**N-Acetylglucosaminylamine**

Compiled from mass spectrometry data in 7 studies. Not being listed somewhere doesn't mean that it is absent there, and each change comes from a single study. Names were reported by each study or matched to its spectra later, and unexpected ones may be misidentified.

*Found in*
  liver (Mus musculus) | 3 studies
  feces (Homo sapiens) | 2 studies
  blood serum (Homo sapiens) | 1 study
  kidney (Mus musculus) | 1 study
  cecal contents (Mus musculus) | 1 study
  spleen (Mus musculus) | 1 study

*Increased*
  Crohn's disease vs healthy controls [human feces]: 2.2-fold (n=27)

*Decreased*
  simplified microbiota colonization vs germ-free [cecum content of 12-week-old mice]: 1.7-fold (n=8)
  SPF microbiota colonization vs germ-free [cecum content of 12-week-old mice]: 3.5-fold (n=7)
  nephron progenitor Tsc1 knockout vs wild type, both vehicle [kidneys of newborn (P0) mice]: 1.7-fold (n=7)